Title: Insulin-like growth factor-binding protein 3 (IGFBP3) in Sus scrofa

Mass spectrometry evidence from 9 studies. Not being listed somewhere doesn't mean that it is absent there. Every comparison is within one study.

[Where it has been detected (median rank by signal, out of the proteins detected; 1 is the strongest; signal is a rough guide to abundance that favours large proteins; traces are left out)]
  blood plasma; rank 140 of 1000 (1 study)
  granulosa cells; rank 500 of 3100 (1 study)
  blood serum; rank 170 of 320 (1 study)
  anterior pituitary cells; rank 3100 of 6400 (1 study)
  endometrium; rank 3200 of 5100 (1 study)
  pituitary gland; rank 4200 of 6400 (1 study)
  pancreatic ductal organoids; rank 4800 of 8300 (1 study)

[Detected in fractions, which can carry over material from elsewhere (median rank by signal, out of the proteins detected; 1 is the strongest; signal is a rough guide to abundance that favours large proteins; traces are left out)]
  blood plasma, depleted of abundant proteins; rank 220 of 1100 (1 study)
  seminal plasma, extracellular vesicles; rank 230 of 1200 (1 study)